Equus caballus WNK1 – WNK lysine deficient protein kinase 1 [ENSECAP00000021126]

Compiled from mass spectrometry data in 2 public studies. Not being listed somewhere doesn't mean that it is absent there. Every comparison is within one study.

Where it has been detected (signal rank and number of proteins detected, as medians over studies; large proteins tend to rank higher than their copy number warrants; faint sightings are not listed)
- right atrium; rank 2200 of 4800 (1 study)
- right ventricle; rank 2300 of 4600 (1 study)
- left ventricle; rank 2500 of 4500 (1 study)
- left atrium; rank 2500 of 4500 (1 study)
- superficial digital flexor tendon; rank 2800 of 4600 (1 study)